Proteome of human BEAS-2B bronchial epithelial cells after 24 h of 2.5 µM cadmium chloride

Human BEAS-2B bronchial epithelial cells were exposed to 2.5 µM cadmium chloride for 24 hours and compared with untreated cells. Besides inducing metal-binding metallothioneins, cadmium depletes glutathione and generates oxidative stress. That stress activates the NRF2 pathway, whose targets include heme oxygenase 1.

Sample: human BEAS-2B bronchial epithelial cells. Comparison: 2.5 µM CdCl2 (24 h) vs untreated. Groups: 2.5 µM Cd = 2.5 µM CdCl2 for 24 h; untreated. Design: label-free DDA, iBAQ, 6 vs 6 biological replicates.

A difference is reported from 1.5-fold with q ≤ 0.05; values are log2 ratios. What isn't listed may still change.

Of 2537 proteins tested, 4 were higher and none lower in “2.5 µM Cd” than in “untreated”.

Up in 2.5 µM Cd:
MT1E Metallothionein-1E — +4.7
HMOX1 Heme oxygenase 1 — +4.4
MT2A Metallothionein-2 — +3.2
TFRC Transferrin receptor protein 1 — +2.3

Metallothionein-1E and metallothionein-2 are strongly raised, and heme oxygenase 1, a hallmark NRF2 target, rises about 21-fold. Transferrin receptor 1 also increases about 5-fold, pointing to altered iron handling under cadmium exposure.